## Canis lupus OLA1, Obg-like ATPase 1 [F1PI87]

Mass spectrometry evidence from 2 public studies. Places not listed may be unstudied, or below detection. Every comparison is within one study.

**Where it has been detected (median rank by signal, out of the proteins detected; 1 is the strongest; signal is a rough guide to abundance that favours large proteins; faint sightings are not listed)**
• SI-6 cells (Canis lupus familiaris with Influenza A virus); #280 of 1300 (1 study)
• MDCK cells (Canis lupus familiaris with Influenza A virus); #320 of 1300 (1 study)

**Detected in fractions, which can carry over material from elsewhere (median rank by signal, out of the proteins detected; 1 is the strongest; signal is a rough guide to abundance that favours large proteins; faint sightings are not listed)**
• dog uterine stromal cells, extracellular vesicles; #460 of 2200 (1 study)